# PF3D7_0306100-GFP interaction partners in Plasmodium falciparum blood-stage nuclear extract

PF3D7_0306100 is an uncharacterised protein that bound modified histone peptides in the study. It was endogenously GFP-tagged in P. falciparum 3D7 and pulled down on GFP-trap beads from native nuclear extract of mixed-stage asexual blood-stage parasites. Control pull-downs used GFP-trap beads on extract from parasites without a GFP-tagged protein.

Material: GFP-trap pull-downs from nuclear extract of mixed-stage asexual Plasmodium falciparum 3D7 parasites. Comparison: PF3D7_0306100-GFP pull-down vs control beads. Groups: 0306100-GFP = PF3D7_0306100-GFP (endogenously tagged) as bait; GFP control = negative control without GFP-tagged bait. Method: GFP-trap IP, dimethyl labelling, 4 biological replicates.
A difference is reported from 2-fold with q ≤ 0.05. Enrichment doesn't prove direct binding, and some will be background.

Of 394 proteins compared, 95 were enriched.

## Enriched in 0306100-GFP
Gene	Protein	Fold change	Consistent replicates	q
PF3D7_1225200	SANT domain-containing protein	100×	4/4	0.01
PF3D7_1475600	Bromodomain protein, putative	100×	4/4	0.02
PF3D7_0611400	SWIB/MDM2 domain-containing protein	96×	4/4	0.01
ACT2	Actin-2	70×	4/4	0.01
PF3D7_1007700	AP2 domain transcription factor AP2-I	53×	4/4	0.01
PF3D7_1023900	Chromodomain-helicase-DNA-binding protein 1 homolog, putative	53×	4/4	0.003
PF3D7_1329600	Uncharacterized protein	40×	4/4	0.01
PF3D7_1128000		32×	4/4	0.02
PF3D7_0306100	Uncharacterized protein	26×	4/4	0.02
PF3D7_0505200	Actin-like protein, putative	23×	4/4	0.02
PF3D7_1205800	High mobility group protein B3, putative	22×	4/4	0.03
PF3D7_1212900	Bromodomain protein 2, putative	15×	4/4	0.008
PF3D7_1033700	Bromodomain protein 1	14×	4/4	0.01
PF3D7_1425900	Protein HGH1 N-terminal domain-containing protein	13×	2/2	0.03
PF3D7_0407700	Uncharacterized protein	12×	3/3	0.02
PF3D7_1017600	Inhibitor of growth protein N-terminal histone-binding domain-containing protein	11×	3/3	0.02
PF3D7_1124300	Uncharacterized protein	10×	4/4	0.01
PF3D7_0817300	Asparagine-rich antigen	9.1×	4/4	0.01
PF3D7_0823300	histone acetyltransferase	9×	4/4	0.01
PF3D7_1019700	Uncharacterized protein	8.9×	4/4	0.01
PF14_0175	Protein PF3D7_1417600	8.7×	4/4	0.01
PF3D7_1248700	Uncharacterized protein	7.5×	4/4	0.01
PF3D7_0212100	Transcription factor with AP2 domain(S)	7×	4/4	0.01
PF3D7_0505800	Small ubiquitin-related modifier	6.3×	4/4	0.02
PF3D7_1464000	YL1 nuclear protein, putative	6.3×	3/3	0.02
PF3D7_1014600	Transcriptional coactivator ADA2	6.1×	4/4	0.01
PF3D7_1466400	AP2 domain transcription factor AP2-EXP	5.9×	4/4	0.01
PF3D7_1329500	Uncharacterized protein	5.9×	3/3	0.03
PF3D7_0807000	YEATS domain-containing protein, putative	5.6×	2/2	0.03
PF3D7_1473700	Nucleoporin NUP116/NSP116, putative	5.6×	4/4	0.01
PF3D7_1104200	Chromatin remodeling protein	5.5×	4/4	0.01
PF3D7_1303800	PI3K/PI4K catalytic domain-containing protein	5.2×	4/4	0.03
PF3D7_1362200	RuvB-like helicase	5×	4/4	0.01
PF3D7_1008800	Nucleolar protein 5, putative	4.8×	3/3	0.03
PF3D7_1316900	Enhancer of polycomb-like protein	4.8×	4/4	0.01
PF3D7_1422800	Actin-related protein, putative	4.7×	3/3	0.03
PF3D7_0505600	BCNT-C domain-containing protein	4.7×	3/3	0.03
PF3D7_0919000	Nucleosome assembly protein	4.7×	4/4	0.01
PF3D7_1449500	AP2 domain transcription factor AP2-O5, putative	4.6×	4/4	0.01
PF3D7_1106000	RuvB-like helicase	4.1×	4/4	0.01
PF3D7_0802100	AP2 domain transcription factor, putative	4.1×	4/4	0.01
PF3D7_1433400	Zinc finger protein, putative	4×	4/4	0.01
PF3D7_1134800	Coatomer subunit delta	3.9×	2/2	0.04
PF3D7_1008100	Zinc finger protein, putative	3.9×	4/4	0.02
PF3D7_1309100	60S ribosomal protein L24, putative	3.9×	4/4	0.01
PF3D7_1130700	Structural maintenance of chromosomes protein 1, putative	3.9×	4/4	0.03
PF3D7_0719300	Actin-related protein, putative	3.8×	4/4	0.01
PF3D7_1472200	histone deacetylase	3.7×	4/4	0.01
PF3D7_1437900	HSP40, subfamily A	3.7×	4/4	0.01
P11144	Heat shock 70 kDa protein	3.6×	4/4	0.01
PF3D7_1119600	ATP-dependent zinc metalloprotease FTSH, putative	3.6×	2/2	0.04
PF3D7_0724700	Uncharacterized protein	3.6×	2/2	0.04
PF3D7_0604100	AP2 domain transcription factor	3.5×	4/4	0.03
PF3D7_1213700	DNA-directed RNA polymerases I, II, and III subunit RPABC3	3.5×	3/3	0.04
PF3D7_1143100	AP2 domain transcription factor AP2-O, putative	3.4×	3/3	0.04
PF08_0048	Probable ATP-dependent helicase PF08_0048	3.3×	4/4	0.03
PF3D7_0703500	Erythrocyte membrane-associated antigen	3.2×	4/4	0.02
PF3D7_0710200	Uncharacterized protein	3.2×	3/3	0.03
PFD0685c	Structural maintenance of chromosomes protein 3 homolog	3.2×	4/4	0.01
PF3D7_1331800	60S ribosomal protein L23, putative	3.1×	4/4	0.02
PF3D7_1465900	40S ribosomal protein S3	3.1×	4/4	0.01
PF3D7_0706000	Importin-7, putative	3×	3/3	0.02
PF3D7_1103600	Actin-like protein, putative	3×	4/4	0.02
PF3D7_1419000	FHA domain-containing protein	3×	4/4	0.03
PF3D7_1208900	Protein phosphatase PPM11, putative	3×	4/4	0.02
ACT1	Actin-1	3×	4/4	0.03
PF3D7_1239200	AP2 domain transcription factor, putative	2.9×	3/3	0.02
PF3D7_0807300	Ras-related protein Rab-18	2.9×	3/3	0.05
PFD0985w	AP2/ERF domain-containing protein PFD0985w	2.9×	3/3	0.03
PF3D7_1004300	E3 ubiquitin-protein ligase, putative	2.8×	4/4	0.02
PF3D7_0219600	Replication factor C subunit 1	2.8×	4/4	0.01
PF3D7_0803700	Tubulin gamma chain	2.7×	2/2	0.04
PF3D7_1037300	ADP/ATP translocase	2.7×	4/4	0.02
14-3-3I	14-3-3 protein I	2.7×	4/4	0.01
PF3D7_1021900	PHAX domain-containing protein, putative	2.6×	4/4	0.02
PF3D7_0516200	40S ribosomal protein S11	2.6×	4/4	0.01
ORC1	Origin recognition complex subunit 1	2.5×	2/2	0.05
PF3D7_0912000	Uncharacterized protein	2.5×	2/2	0.05
PF3D7_0629200	DnaJ protein, putative	2.4×	4/4	0.02
PF3D7_0911200	Uncharacterized protein	2.4×	2/2	0.05
PF3D7_0812400	Importin subunit alpha	2.4×	4/4	0.03
PF3D7_0318200	DNA-directed RNA polymerase subunit	2.4×	2/2	0.05
PF3D7_0624600	SNF2 helicase, putative	2.3×	4/4	0.03
PF10_0084	Tubulin beta chain	2.3×	2/2	0.05
PF3D7_1242700	40S ribosomal protein S17, putative	2.3×	4/4	0.03
PF3D7_1133200	Erythrocyte membrane protein pfemp3	2.3×	4/4	0.04
PF3D7_1468100	Kelch domain-containing protein, putative	2.2×	4/4	0.02
PF3D7_0821700	Large ribosomal subunit protein eL22	2.1×	2/2	0.05
PF3D7_0617200	Nuclear segregation protein	2.1×	4/4	0.03
PF3D7_1323100	60S ribosomal protein L6, putative	2.1×	4/4	0.04
ENO	Enolase	2.1×	3/3	0.04
PF3D7_1115800	Uncharacterized protein	2.1×	4/4	0.03
PF3D7_1036900	Uncharacterized protein	2×	4/4	0.02
PF3D7_1108400	non-specific serine/threonine protein kinase	2×	4/4	0.04
PF3D7_0706500	Uncharacterized protein	2×	4/4	0.03

The strongest partners are the SANT-domain protein PF3D7_1225200, bromodomain protein PF3D7_1475600, a SWIB/MDM2-domain protein, Actin-2, AP2-I and CHD1, which together form a bromodomain-centred chromatin module. An actin-like protein is also enriched, consistent with actin-related subunits of chromatin remodellers. The four replicates are two label-swapped technical pairs from two independent nuclear extracts.